# IQ motif containing GTPase activating protein 1 (IQGAP1) in Macaca fascicularis [A0A2K5VLI7]

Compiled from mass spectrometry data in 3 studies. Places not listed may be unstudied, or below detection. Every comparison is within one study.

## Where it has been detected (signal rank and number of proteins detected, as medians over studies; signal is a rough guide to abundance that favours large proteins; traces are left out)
spinal cord: rank 860 of 5200 (1 study)
sperm: rank 750 of 1500 (1 study)
cerebral cortex: rank 1600 of 5300 (1 study)
liver: rank 1400 of 4300 (1 study)